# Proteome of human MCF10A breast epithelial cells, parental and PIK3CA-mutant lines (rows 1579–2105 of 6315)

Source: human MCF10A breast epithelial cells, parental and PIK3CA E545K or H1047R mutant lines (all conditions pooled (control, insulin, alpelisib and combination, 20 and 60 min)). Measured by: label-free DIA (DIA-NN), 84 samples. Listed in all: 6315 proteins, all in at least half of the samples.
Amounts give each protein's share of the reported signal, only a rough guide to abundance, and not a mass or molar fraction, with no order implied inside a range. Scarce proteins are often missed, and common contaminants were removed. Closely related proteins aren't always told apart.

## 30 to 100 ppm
Aladin (AAAS); Protein AATF (AATF); Multidrug resistance-associated protein 1 (ABCC1); sn-1-specific diacylglycerol lipase ABHD11 (ABHD11); Actin-binding LIM protein 1 (ABLIM1); Actin-binding LIM protein 3 (ABLIM3); Isobutyryl-CoA dehydrogenase, mitochondrial (ACAD8); Acyl-coenzyme A thioesterase 1 (ACOT1); Acyl-coenzyme A thioesterase 8 (ACOT8); Peroxisomal acyl-coenzyme A oxidase 1 (ACOX1); Low molecular weight phosphotyrosine protein phosphatase (ACP1); Malonate--CoA ligase ACSF3, mitochondrial (ACSF3); Actin-like protein 6A (ACTL6A); Disintegrin and metalloproteinase domain-containing protein 15 (ADAM15); AF4/FMR2 family member 1 (AFF1); 1-acyl-sn-glycerol-3-phosphate acyltransferase beta (AGPAT2); Agrin (AGRN); S-adenosylhomocysteine hydrolase-like protein 1 (AHCYL1); Aldo-keto reductase family 1 member B10 (AKR1B10); Delta-1-pyrroline-5-carboxylate dehydrogenase, mitochondrial (ALDH4A1); Methylmalonate-semialdehyde/malonate-semialdehyde dehydrogenase [acylating], mitochondrial (ALDH6A1); Annexin A4 (ANXA4); Annexin A8-like protein 1 (ANXA8L1); MICOS complex subunit MIC26 (APOO); MICOS complex subunit MIC27 (APOOL); ADP-ribosylation factor GTPase-activating protein 2 (ARFGAP2); ADP-ribosylation factor-like protein 6-interacting protein 1 (ARL6IP1); Armadillo repeat-containing protein 10 (ARMC10); Beta-arrestin-1 (ARRB1); Set1/Ash2 histone methyltransferase complex subunit ASH2 (ASH2L).
Outer mitochondrial transmembrane helix translocase (ATAD1); Bifunctional purine biosynthesis protein ATIC (ATIC); Atlastin-1 (ATL1); Endoplasmic reticulum transmembrane helix translocase (ATP13A1); Calcium-transporting ATPase type 2C member 1 (ATP2C1); V-type proton ATPase subunit B, brain isoform (ATP6V1B2); V-type proton ATPase subunit E 1 (ATP6V1E1); V-type proton ATPase subunit G 1 (ATP6V1G1); V-type proton ATPase subunit H (ATP6V1H); Ataxin-2-like protein (ATXN2L); Lipid droplet-regulating VLDL assembly factor AUP1 (AUP1); Beta-1,4-galactosyltransferase 1 (B4GALT1); Apoptosis regulator BAX (BAX); Pre-mRNA-splicing factor SPF27 (BCAS2); 2-oxoisovalerate dehydrogenase subunit alpha, mitochondrial (BCKDHA); B-cell CLL/lymphoma 7 protein family member A (BCL7A); Flavin reductase (NADPH) (BLVRB); Ribosome biogenesis protein BMS1 homolog (BMS1); Golgi-resident adenosine 3',5'-bisphosphate 3'-phosphatase (BPNT2); Bystin (BYSL); Leydig cell tumor 10 kDa protein homolog (C19orf53); Uncharacterized protein C6orf132 (C6orf132); UPF0598 protein C8orf82 (C8orf82); Carbonic anhydrase 2 (CA2); Macrophage-capping protein (CAPG); Catalase (CAT); Caveolae-associated protein 3 (CAVIN3); Carbonyl reductase [NADPH] 1 (CBR1); Chromobox protein homolog 5 (CBX5); Coiled-coil and C2 domain-containing protein 1A (CC2D1A).
Coiled-coil domain-containing protein 90B, mitochondrial (CCDC90B); Cyclin-K (CCNK); Cyclin-Y-like protein 1 (CCNYL1); CD276 antigen (CD276); CD63 antigen (CD63); Hsp90 co-chaperone Cdc37 (CDC37); CUB domain-containing protein 1 (CDCP1); CCAAT/enhancer-binding protein zeta (CEBPZ); Ceramide synthase 6 (CERS6); Cocaine esterase (CES2); Cingulin (CGN); Mitochondrial intermembrane space import and assembly protein 40 (CHCHD4); Charged multivesicular body protein 4b (CHMP4B); Calcineurin B homologous protein 1 (CHP1); CDGSH iron-sulfur domain-containing protein 1 (CISD1); CDGSH iron-sulfur domain-containing protein 2 (CISD2); Cytoskeleton-associated protein 5 (CKAP5); Chloride intracellular channel protein 4 (CLIC4); Polyribonucleotide 5'-hydroxyl-kinase Clp1 (CLP1); Mitochondrial disaggregase (CLPB); N-acylneuraminate cytidylyltransferase (CMAS); UMP-CMP kinase (CMPK1); Cytosolic non-specific dipeptidase (CNDP2); Cytochrome c oxidase assembly factor 7 (COA7); Cytochrome c oxidase subunit 7A2-like, mitochondrial (COX7A2L); Carboxypeptidase D (CPD); Oxygen-dependent coproporphyrinogen-III oxidase, mitochondrial (CPOX); Cleavage and polyadenylation specificity factor subunit 1 (CPSF1); Cleavage and polyadenylation specificity factor subunit 2 (CPSF2); Cleavage and polyadenylation specificity factor subunit 3 (CPSF3).
Carnitine O-palmitoyltransferase 2, mitochondrial (CPT2); Cold shock domain-containing protein E1 (CSDE1); Casein kinase I isoform delta (CSNK1D); Casein kinase II subunit alpha (CSNK2A1); Casein kinase II subunit beta (CSNK2B); Cleavage stimulation factor subunit 1 (CSTF1); C-terminal-binding protein 2 (CTBP2); Procathepsin L (CTSL); Cytochrome b5 type B (CYB5B); CYFIP-related Rac1 interactor B (CYRIB); Death-associated protein kinase 3 (DAPK3); Lipoamide acyltransferase component of branched-chain alpha-keto acid dehydrogenase complex, mitochondrial (DBT); DDB1- and CUL4-associated factor 13 (DCAF13); Dynactin subunit 1 (DCTN1); Dynactin subunit 2 (DCTN2); DDRGK domain-containing protein 1 (DDRGK1); ATP-dependent RNA helicase DDX18 (DDX18); Probable ATP-dependent RNA helicase DDX28 (DDX28); ATP-dependent RNA helicase DDX39A (DDX39A); ATP-dependent RNA helicase DDX42 (DDX42); Probable ATP-dependent RNA helicase DDX47 (DDX47); Probable ATP-dependent RNA helicase DDX52 (DDX52); Peroxisomal 2,4-dienoyl-CoA reductase [(3E)-enoyl-CoA-producing] (DECR2); Dihydroorotate dehydrogenase (quinone), mitochondrial (DHODH); 2-oxoadipate dehydrogenase complex component E1 (DHTKD1); Disco-interacting protein 2 homolog B (DIP2B); Disks large homolog 1 (DLG1); DnaJ homolog subfamily A member 1 (DNAJA1); DnaJ homolog subfamily B member 6 (DNAJB6); Deoxynucleotidyltransferase terminal-interacting protein 2 (DNTTIP2).
Dipeptidyl peptidase 3 (DPP3); Dipeptidyl peptidase 2 (DPP7); Protein dpy-30 homolog (DPY30); Dr1-associated corepressor (DRAP1); Dystonin (DST); Nondiscriminating glutamyl-tRNA synthetase EARS2, mitochondrial (EARS2); Ethylmalonyl-CoA decarboxylase (ECHDC1); Enoyl-CoA hydratase domain-containing protein 3, mitochondrial (ECHDC3); Enhancer of mRNA-decapping protein 4 (EDC4); Endothelial differentiation-related factor 1 (EDF1); EH domain-containing protein 1 (EHD1); Peroxisomal bifunctional enzyme (EHHADH); Etoposide-induced protein 2.4 homolog (EI24); Translation initiation factor eIF2B subunit epsilon (EIF2B5); Eukaryotic translation initiation factor 3 subunit J (EIF3J); Eukaryotic translation initiation factor 3 subunit M (EIF3M); Eukaryotic translation initiation factor 5B (EIF5B); Elongin-A (ELOA); Elongin-C (ELOC); ER membrane protein complex subunit 2 (EMC2); Endoplasmic reticulum membrane protein complex subunit 7 (EMC7); Transcription and mRNA export factor ENY2 (ENY2); Band 4.1-like protein 2 (EPB41L2); Ephrin type-B receptor 2 (EPHB2); Erlin-1 (ERLIN1); Endoplasmic reticulum metallopeptidase 1 (ERMP1); Electron transfer flavoprotein-ubiquinone oxidoreductase, mitochondrial (ETFDH); Exocyst complex component 1 (EXOC1); Exosome complex component RRP4 (EXOSC2); Exosome complex component RRP40 (EXOSC3).
Exosome complex component MTR3 (EXOSC6); Exosome complex component RRP42 (EXOSC7); Constitutive coactivator of PPAR-gamma-like protein 1 (FAM120A); Protein FAM210A (FAM210A); Protein FAM3C (FAM3C); Protein FAM98B (FAM98B); Phenylalanine--tRNA ligase beta subunit (FARSB); Four and a half LIM domains protein 2 (FHL2); Pre-mRNA 3'-end-processing factor FIP1 (FIP1L1); Peptidyl-prolyl cis-trans isomerase FKBP2 (FKBP2); Peptidyl-prolyl cis-trans isomerase FKBP4 (FKBP4); Leucine-rich repeat transmembrane protein FLRT3 (FLRT3); Ferritin heavy chain (FTH1); FUN14 domain-containing protein 2 (FUNDC2); Ras GTPase-activating protein-binding protein 2 (G3BP2); Glucose-6-phosphate 1-dehydrogenase (G6PD); Polypeptide N-acetylgalactosaminyltransferase 3 (GALNT3); Trifunctional purine biosynthetic protein adenosine-3 (GART); Transcriptional repressor p66-beta (GATAD2B); GRIP and coiled-coil domain-containing protein 2 (GCC2); Glycine cleavage system H protein, mitochondrial (GCSH); Lysophospholipase D GDPD3 (GDPD3); Gamma-glutamyl hydrolase (GGH); PDZ domain-containing protein GIPC1 (GIPC1); Beta-galactosidase (GLB1); Lactoylglutathione lyase (GLO1); Cytokine-like nuclear factor N-PAC (GLYR1); GMP synthase [glutamine-hydrolyzing] (GMPS); Guanine nucleotide-binding protein G(I)/G(S)/G(O) subunit gamma-10 (GNG10); Nucleolar GTP-binding protein 2 (GNL2).
Guanine nucleotide-binding protein-like 3-like protein (GNL3L); Dihydroxyacetone phosphate acyltransferase (GNPAT); Golgi reassembly-stacking protein 2 (GORASP2); Aspartate aminotransferase, cytoplasmic (GOT1); Grainyhead-like protein 2 homolog (GRHL2); Gelsolin (GSN); Glutathione reductase, mitochondrial (GSR); Glutathione S-transferase omega-1 (GSTO1); General transcription factor 3C polypeptide 2 (GTF3C2); Histidine--tRNA ligase, cytoplasmic (HARS1); HCLS1-associated protein X-1 (HAX1); Holocytochrome c-type synthase (HCCS); Histone deacetylase 2 (HDAC2); Hepatoma-derived growth factor-related protein 2 (HDGFL2); Haloacid dehalogenase-like hydrolase domain-containing protein 3 (HDHD3); 3-hydroxyisobutyrate dehydrogenase, mitochondrial (HIBADH); Adenosine 5'-monophosphoramidase HINT2 (HINT2); HLA class I histocompatibility antigen, C alpha chain (HLA-C); High mobility group protein HMGI-C (HMGA2); 3-keto-steroid reductase/17-beta-hydroxysteroid dehydrogenase 7 (HSD17B7); (3R)-3-hydroxyacyl-CoA dehydrogenase (HSD17B8); Heat shock 70 kDa protein 4L (HSPA4L); 17S U2 SnRNP complex component HTATSF1 (HTATSF1); Isopentenyl-diphosphate Delta-isomerase 1 (IDI1); Insulin-like growth factor 2 mRNA-binding protein 2 (IGF2BP2); Insulin-like growth factor 2 mRNA-binding protein 3 (IGF2BP3); Cation-independent mannose-6-phosphate receptor (IGF2R); Protein Red (IK); 2-hydroxyacyl-CoA lyase 2 (ILVBL); U3 small nucleolar ribonucleoprotein protein IMP3 (IMP3).
Importin-7 (IPO7); Interferon regulatory factor 6 (IRF6); Integrin alpha-1 (ITGA1); Inositol 1,4,5-trisphosphate receptor-interacting protein (ITPRIP); Protein jagunal homolog 1 (JAGN1); Jupiter microtubule associated homolog 1 (JPT1); Jupiter microtubule associated homolog 2 (JPT2); Transcription factor JunD (JUND); Lysine-specific demethylase 3B (KDM3B); Sickle tail protein homolog (KIAA1217); Importin subunit alpha-4 (KPNA3); Ragulator complex protein LAMTOR1 (LAMTOR1); Ragulator complex protein LAMTOR5 (LAMTOR5); Cytosol aminopeptidase (LAP3); La-related protein 7 (LARP7); Ribosomal biogenesis protein LAS1L (LAS1L); Lysocardiolipin acyltransferase 1 (LCLAT1); Inner nuclear membrane protein Man1 (LEMD3); LLGL scribble cell polarity complex component 2 (LLGL2); Protein LLP homolog (LLPH); Lipase maturation factor 2 (LMF2); Leucyl-cystinyl aminopeptidase (LNPEP); Endoplasmic reticulum junction formation protein lunapark (LNPK); U6 snRNA-associated Sm-like protein LSm3 (LSM3); U6 snRNA-associated Sm-like protein LSm8 (LSM8); Putative RNA-binding protein Luc7-like 2 (LUC7L2); Luc7-like protein 3 (LUC7L3); Acyl-protein thioesterase 2 (LYPLA2); Lysophospholipase-like protein 1 (LYPLAL1); Complex III assembly factor LYRM7 (LYRM7).
Microtubule-actin cross-linking factor 1, isoforms 1/2/3/4/5 (MACF1); Core histone macro-H2A.2 (MACROH2A2); Mitotic spindle assembly checkpoint protein MAD1 (MAD1L1); m-AAA protease-interacting protein 1, mitochondrial (MAIP1); Methyl-CpG-binding domain protein 1 (MBD1); Methylcrotonoyl-CoA carboxylase subunit alpha, mitochondrial (MCCC1); DNA replication licensing factor MCM2 (MCM2); DNA replication licensing factor MCM4 (MCM4); DNA replication licensing factor MCM7 (MCM7); Malignant T-cell-amplified sequence 1 (MCTS1); Calcium uniporter protein, mitochondrial (MCU); Mediator of RNA polymerase II transcription subunit 13 (MED13); Methionine aminopeptidase 1 (METAP1); Microfibrillar-associated protein 1 (MFAP1); Major facilitator superfamily domain-containing protein 10 (MFSD10); Transport and Golgi organization protein 1 homolog (MIA3); Mitochondrial intermediate peptidase (MIPEP); Protein MIX23 (MIX23); Methylmalonyl-CoA mutase, mitochondrial (MMUT); Helicase MOV-10 (MOV10); U3 small nucleolar ribonucleoprotein protein MPP10 (MPHOSPH10); Double-strand break repair protein MRE11 (MRE11); Large ribosomal subunit protein uL1m (MRPL1); Large ribosomal subunit protein uL10m (MRPL10); Large ribosomal subunit protein uL2m (MRPL2); Large ribosomal subunit protein bL28m (MRPL28); Large ribosomal subunit protein uL3m (MRPL3); Large ribosomal subunit protein uL30m (MRPL30); Large ribosomal subunit protein bL34m (MRPL34); Large ribosomal subunit protein bL35m (MRPL35).
Large ribosomal subunit protein mL48 (MRPL48); Large ribosomal subunit protein mL55 (MRPL55); Small ribosomal subunit protein uS14m (MRPS14); Small ribosomal subunit protein bS21m (MRPS21); Small ribosomal subunit protein mS35 (MRPS35); Small ribosomal subunit protein uS9m (MRPS9); Cytochrome c oxidase subunit 1 (MT-CO1); Metastasis-associated protein MTA3 (MTA3); Mitochondrial carrier homolog 1 (MTCH1); Serine/threonine-protein kinase mTOR (MTOR); Exosome RNA helicase MTR4 (MTREX); Metaxin-1 (MTX1); c-Myc-binding protein (MYCBP); Myosin-10 (MYH10); Unconventional myosin-VI (MYO6); Nicotinamide phosphoribosyltransferase (NAMPT); N-acetylneuraminate-9-phosphate synthase (NANS); Nucleosome assembly protein 1-like 4 (NAP1L4); Nuclear cap-binding protein subunit 1 (NCBP1); Nuclear receptor coactivator 5 (NCOA5); NADH dehydrogenase [ubiquinone] 1 alpha subcomplex subunit 3 (NDUFA3); NADH dehydrogenase [ubiquinone] 1 alpha subcomplex subunit 7 (NDUFA7); NADH dehydrogenase [ubiquinone] 1 alpha subcomplex assembly factor 4 (NDUFAF4); NADH dehydrogenase [ubiquinone] 1 subunit C1, mitochondrial (NDUFC1); NADH dehydrogenase [ubiquinone] flavoprotein 3, mitochondrial (NDUFV3); Nebulette (NEBL); NFU1 iron-sulfur cluster scaffold homolog, mitochondrial (NFU1); Neuroguidin (NGDN); Na(+)/H(+) exchange regulatory cofactor NHE-RF1 (NHERF1); MKI67 FHA domain-interacting nucleolar phosphoprotein (NIFK).
60S ribosome subunit biogenesis protein NIP7 homolog (NIP7); Omega-amidase NIT2 (NIT2); Nicotinamide N-methyltransferase (NNMT); Nucleolar complex protein 4 homolog (NOC4L); Nucleolar protein 10 (NOL10); Nucleolar protein 11 (NOL11); Nucleolar protein 14 (NOP14); Vesicle-fusing ATPase (NSF); NSFL1 cofactor p47 (NSFL1C); 5-cytosine rRNA methyltransferase NSUN4 (NSUN4); 28S rRNA (cytosine-C(5))-methyltransferase (NSUN5); Cancer-related nucleoside-triphosphatase (NTPCR); Nuclear migration protein nudC (NUDC); Nuclear pore complex protein Nup133 (NUP133); Nuclear pore complex protein Nup153 (NUP153); Nuclear pore complex protein Nup155 (NUP155); Nuclear pore complex protein Nup160 (NUP160); Nuclear pore membrane glycoprotein 210 (NUP210); Nuclear pore complex protein Nup214 (NUP214); Nucleoporin Nup37 (NUP37); Nucleoporin p54 (NUP54); Nuclear pore glycoprotein p62 (NUP62); Nuclear pore complex protein Nup85 (NUP85); Nuclear pore complex protein Nup98-Nup96 (NUP98); Nuclear transport factor 2 (NUTF2); Occludin (OCLN); Oncostatin-M-specific receptor subunit beta (OSMR); Serine/threonine-protein kinase OSR1 (OXSR1); Prolyl 4-hydroxylase subunit alpha-1 (P4HA1); Protein kinase C and casein kinase substrate in neurons protein 2 (PACSIN2).
Protein kinase C and casein kinase substrate in neurons protein 3 (PACSIN3); Platelet-activating factor acetylhydrolase IB subunit beta (PAFAH1B1); PALM2-AKAP2 fusion protein (PALM2AKAP2); Poly(A) polymerase alpha (PAPOLA); Pre-B-cell leukemia transcription factor-interacting protein 1 (PBXIP1); Pterin-4-alpha-carbinolamine dehydratase 2 (PCBD2); Propionyl-CoA carboxylase alpha chain, mitochondrial (PCCA); Propionyl-CoA carboxylase beta chain, mitochondrial (PCCB); Protocadherin-1 (PCDH1); Protein-L-isoaspartate(D-aspartate) O-methyltransferase (PCMT1); Prenylcysteine oxidase 1-like (PCYOX1L); Programmed cell death protein 4 (PDCD4); Programmed cell death protein 5 (PDCD5); PDZ and LIM domain protein 4 (PDLIM4); PDZ and LIM domain protein 5 (PDLIM5); Pyruvate dehydrogenase phosphatase regulatory subunit, mitochondrial (PDPR); Sister chromatid cohesion protein PDS5 homolog A (PDS5A); Proline-, glutamic acid- and leucine-rich protein 1 (PELP1); Peroxisomal membrane protein 11B (PEX11B); Prefoldin subunit 2 (PFDN2); ATP-dependent 6-phosphofructokinase, liver type (PFKL); Phosphopentomutase (PGM2); Lysine-specific demethylase PHF2 (PHF2); D-3-phosphoglycerate dehydrogenase (PHGDH); Pleckstrin homology domain-containing family A member 5 (PLEKHA5); Pleckstrin homology domain-containing family A member 6 (PLEKHA6); Pleiotropic regulator 1 (PLRG1); Plexin-B2 (PLXNB2); Protein POF1B (POF1B); DNA-directed RNA polymerase I subunit RPA1 (POLR1A).
DNA-directed RNA polymerases I and III subunit RPAC1 (POLR1C); DNA-directed RNA polymerase I subunit RPA49 (POLR1E); DNA-directed RNA polymerase I subunit RPA34 (POLR1G); DNA-directed RNA polymerases I, II, and III subunit RPABC1 (POLR2E); DNA-directed RNA polymerase III subunit RPC1 (POLR3A); Ribonucleases P/MRP protein subunit POP1 (POP1); Ribonuclease P protein subunit p29 (POP4); POTE ankyrin domain family member I (POTEI); Periphilin-1 (PPHLN1); Peptidyl-prolyl cis-trans isomerase H (PPIH); Peptidyl-prolyl cis-trans isomerase-like 1 (PPIL1); Serine/threonine-protein phosphatase PP1-gamma catalytic subunit (PPP1CC); Phostensin (PPP1R18); Serine/threonine-protein phosphatase 4 catalytic subunit (PPP4C); Protein phosphatase PTC7 homolog (PPTC7); Polyglutamine-binding protein 1 (PQBP1); Protein arginine N-methyltransferase 5 (PRMT5); Prominin-2 (PROM2); Pre-mRNA-splicing factor 38A (PRPF38A); U4/U6 small nuclear ribonucleoprotein Prp4 (PRPF4); Presenilin-1 (PSEN1); PC4 and SFRS1-interacting protein (PSIP1); Proteasome subunit beta type-3 (PSMB3); 26S proteasome regulatory subunit 8 (PSMC5); 26S proteasome non-ATPase regulatory subunit 4 (PSMD4); 26S proteasome non-ATPase regulatory subunit 9 (PSMD9); Receptor-type tyrosine-protein phosphatase F (PTPRF); Receptor-type tyrosine-protein phosphatase gamma (PTPRG); Pumilio homolog 3 (PUM3); Transcriptional activator protein Pur-alpha (PURA).
Glycogen phosphorylase, muscle form (PYGM); Partner of Y14 and mago (PYM1); KH domain-containing RNA-binding protein QKI (QKI); Rab11 family-interacting protein 1 (RAB11FIP1); Ras-related protein Rab-13 (RAB13); Ras-related protein Rab-22A (RAB22A); Ras-related protein Rab-27B (RAB27B); Rab-like protein 3 (RABL3); Rac GTPase-activating protein 1 (RACGAP1); Double-strand-break repair protein rad21 homolog (RAD21); Ras-related protein Rap-1b (RAP1B); Histone-binding protein RBBP7 (RBBP7); Putative ribosome-binding factor A, mitochondrial (RBFA); RNA-binding protein 10 (RBM10); RNA-binding protein 12 (RBM12); RNA-binding protein 15 (RBM15); Splicing factor 45 (RBM17); RNA-binding protein 28 (RBM28); RNA binding motif protein, X-linked-like-1 (RBMXL1); Retinol dehydrogenase 11 (RDH11); Retinol dehydrogenase 13 (RDH13); Retinol dehydrogenase 14 (RDH14); Radixin (RDX); Mitochondrial Rho GTPase 1 (RHOT1); Regulator of microtubule dynamics protein 3 (RMDN3); E3 ubiquitin-protein ligase RING2 (RNF2); Ribonuclease P protein subunit p30 (RPP30); Active regulator of SIRT1 (RPS19BP1); Ras-related protein R-Ras (RRAS); RRP15-like protein (RRP15).
Spliceosome associated factor 3, U4/U6 recycling protein (SART3); Ribosome maturation protein SBDS (SBDS); Secretory carrier-associated membrane protein 1 (SCAMP1); Secretory carrier-associated membrane protein 3 (SCAMP3); Protein SDA1 homolog (SDAD1); Succinate dehydrogenase cytochrome b560 subunit, mitochondrial (SDHC); Nucleoporin SEH1 (SEH1L); Septin-8 (SEPTIN8); Splicing factor 3B subunit 4 (SF3B4); Sphingosine-1-phosphate lyase 1 (SGPL1); SH3 domain-binding glutamic acid-rich-like protein 3 (SH3BGRL3); Superkiller complex protein 8 (SKIC8); Mitochondrial dicarboxylate carrier (SLC25A10); Electrogenic aspartate/glutamate antiporter SLC25A12, mitochondrial (SLC25A12); Mitochondrial carnitine/acylcarnitine carrier protein (SLC25A20); Long-chain fatty acid transport protein 3 (SLC27A3); Long-chain fatty acid transport protein 4 (SLC27A4); Equilibrative nucleoside transporter 1 (SLC29A1); Equilibrative nucleoside transporter 3 (SLC29A3); Sodium-coupled neutral amino acid symporter 1 (SLC38A1); SWI/SNF complex subunit SMARCC1 (SMARCC1); SWI/SNF-related matrix-associated actin-dependent regulator of chromatin subfamily E member 1 (SMARCE1); Survival of motor neuron-related-splicing factor 30 (SMNDC1); WD40 repeat-containing protein SMU1 (SMU1); Synaptosomal-associated protein 23 (SNAP23); Beta-2-syntrophin (SNTB2); Sorting nexin-2 (SNX2); Sorting nexin-3 (SNX3); Sterol O-acyltransferase 1 (SOAT1); Sorbitol dehydrogenase (SORD).
C-Jun-amino-terminal kinase-interacting protein 4 (SPAG9); Serine palmitoyltransferase 2 (SPTLC2); Sorcin (SRI); Spermidine synthase (SRM); Signal recognition particle subunit SRP68 (SRP68); Suppressor of tumorigenicity 14 protein (ST14); Double-stranded RNA-binding protein Staufen homolog 1 (STAU1); Metalloreductase STEAP3 (STEAP3); Stathmin (STMN1); Syntaxin-4 (STX4); Syntaxin-binding protein 3 (STXBP3); Protein SGT1 homolog (SUGT1); Inactive C-alpha-formylglycine-generating enzyme 2 (SUMF2); Surfeit locus protein 6 (SURF6); Synaptojanin-2-binding protein (SYNJ2BP); Threonine--tRNA ligase, mitochondrial (TARS2); FAST kinase domain-containing protein 4 (TBRG4); Testis-expressed protein 264 (TEX264); Protein THEM6 (THEM6); THO complex subunit 1 (THOC1); THO complex subunit 2 (THOC2); Tight junction protein 1 (TJP1); Tight junction protein 2 (TJP2); Toll-like receptor 3 (TLR3); Translation machinery-associated protein 16 (TMA16); Transmembrane emp24 domain-containing protein 2 (TMED2); Transmembrane protein 126A (TMEM126A); Transmembrane protein 160 (TMEM160); Protein kish-A (TMEM167A); Tensin-4 (TNS4).
Torsin-3A (TOR3A); Transformer-2 protein homolog alpha (TRA2A); E3 ubiquitin/ISG15 ligase TRIM25 (TRIM25); Multifunctional methyltransferase subunit TRM112-like protein (TRMT112); Transformation/transcription domain-associated protein (TRRAP); Tubulin beta-2A chain (TUBB2A); Thioredoxin-interacting protein (TXNIP); Thioredoxin-like protein 1 (TXNL1); Thioredoxin reductase 2, mitochondrial (TXNRD2); Ubiquitin-conjugating enzyme E2 L3 (UBE2L3); Ubiquitin-conjugating enzyme E2 variant 1 (UBE2V1); UBX domain-containing protein 4 (UBXN4); Ubiquitin recognition factor in ER-associated degradation protein 1 (UFD1); Protein unc-45 homolog A (UNC45A); Ubiquinol-cytochrome c reductase complex assembly factor 2 (UQCC2); Ubiquinol-cytochrome-c reductase complex assembly factor 3 (UQCC3); Ubiquitin carboxyl-terminal hydrolase 39 (USP39); Ubiquitin carboxyl-terminal hydrolase 5 (USP5); Probable U3 small nucleolar RNA-associated protein 11 (UTP11); U3 small nucleolar RNA-associated protein 14 homolog A (UTP14A); U3 small nucleolar RNA-associated protein 25 homolog (UTP25); Something about silencing protein 10 (UTP3); U3 small nucleolar RNA-associated protein 4 homolog (UTP4); U3 small nucleolar RNA-associated protein 6 homolog (UTP6); Vinculin (VCL); Intermembrane lipid transfer protein VPS13A (VPS13A); Tryptophan--tRNA ligase, cytoplasmic (WARS1); Tryptophan--tRNA ligase, mitochondrial (WARS2); Actin-binding protein WASF2 (WASF2); WD repeat-containing protein 3 (WDR3).
pre-mRNA 3' end processing protein WDR33 (WDR33); WD repeat-containing protein 36 (WDR36); WD repeat-containing protein 43 (WDR43); WD repeat-containing protein 46 (WDR46); WD repeat-containing protein 5 (WDR5); WD repeat-containing protein 75 (WDR75); Xaa-Pro aminopeptidase 1 (XPNPEP1); Transcriptional coactivator YAP1 (YAP1); Tyrosine--tRNA ligase, mitochondrial (YARS2); Tyrosine-protein kinase Yes (YES1); YLP motif-containing protein 1 (YLPM1); ATP-dependent zinc metalloprotease YME1L1 (YME1L1); Zinc finger CCCH domain-containing protein 14 (ZC3H14); Zinc finger CCCH-type antiviral protein 1 (ZC3HAV1); Zinc finger RNA-binding protein (ZFR); Zinc finger protein 148 (ZNF148); Zinc finger protein 593 (ZNF593).